## rplS (Large ribosomal subunit protein bL19) in Proteus mirabilis

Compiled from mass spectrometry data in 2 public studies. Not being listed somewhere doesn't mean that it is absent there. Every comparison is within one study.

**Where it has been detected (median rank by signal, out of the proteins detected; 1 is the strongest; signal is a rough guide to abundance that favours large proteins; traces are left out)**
  biofilm (Proteus mirabilis with Escherichia coli with Enterococcus faecalis) — #140 of 5700 (1 study)
  biofilm (Proteus mirabilis with Escherichia coli) — #150 of 5300 (1 study)
  cultured cells — #94 of 1700 (1 study)
  biofilm (Proteus mirabilis with Enterococcus faecalis) — #200 of 5000 (1 study)